Title: Phosphoinositide species in Mboat7 knockout versus heterozygous mouse cortex at embryonic day 11.5

Mboat7, also called LPLAT11, reacylates lysophosphatidylinositol with arachidonic acid, which gives brain phosphoinositides their typical 38:4 (stearoyl-arachidonoyl) composition. Cortices from global Mboat7 knockout embryos were compared with those of heterozygous littermates at embryonic day 11.5. This is just before neurogenesis accelerates and before the knockout's structural defects appear. PI4P (listed as PIP) and PI(4,5)P2 (listed as PIP2) species were measured by supercritical fluid chromatography with tandem mass spectrometry.

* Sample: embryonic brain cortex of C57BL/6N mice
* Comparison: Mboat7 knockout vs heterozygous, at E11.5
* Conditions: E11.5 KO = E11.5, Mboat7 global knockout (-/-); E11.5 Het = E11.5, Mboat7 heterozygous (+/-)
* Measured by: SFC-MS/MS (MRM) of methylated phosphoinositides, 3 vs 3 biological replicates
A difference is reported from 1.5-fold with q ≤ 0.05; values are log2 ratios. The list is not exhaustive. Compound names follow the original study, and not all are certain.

Of 35 compounds tested, 25 were higher and 6 lower in “E11.5 KO” than in “E11.5 Het”.

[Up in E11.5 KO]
compound,log2 ratio,same direction in
PIP 34:2,+2.5,3/3
PIP 34:1,+2.4,3/3
PIP2 34:2,+2.3,3/3
PIP2 40:7,+2.3,3/3
PIP2 34:1,+2.3,3/3
PIP2 34:0,+2.2,3/3
PIP 36:1,+2.2,3/3
PIP2 36:1,+2.2,3/3
PIP2 32:1,+2.1,3/3
PIP 40:7,+2.1,3/3
PIP2 36:2,+2.1,3/3
PIP 36:2,+2.0,3/3
PIP 40:6,+2.0,3/3
PIP2 40:6,+2.0,3/3
PIP 40:3,+1.9,3/3
PIP 34:0,+1.8,3/3
PIP2 40:4,+1.8,3/3
PIP 40:5,+1.6,3/3
PIP2 38:6,+1.5,3/3
PIP2 40:5,+1.5,3/3
PIP2 40:3,+1.5,3/3
PIP 40:4,+1.5,3/3
PIP 36:3,+1.1,3/3
PIP2 36:3,+1.0,3/3
PIP 38:6,+0.9,3/3

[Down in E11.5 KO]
name,log2 ratio,same direction in
PIP 38:5,-1.3,3/3
PIP2 38:5,-1.1,3/3
PIP 38:4,-1.0,3/3
PIP 38:3,-1.0,3/3
PIP2 38:4,-0.9,3/3
PIP2 38:3,-0.8,3/3

In the knockout, species with saturated or monounsaturated chains (34:0 to 36:2) and docosahexaenoate-type species (40:6, 40:7) rise in both PI4P and PI(4,5)P2. The arachidonoyl 38:3, 38:4 and 38:5 species fall. The acyl chain remodeling defect is therefore already present at this early stage.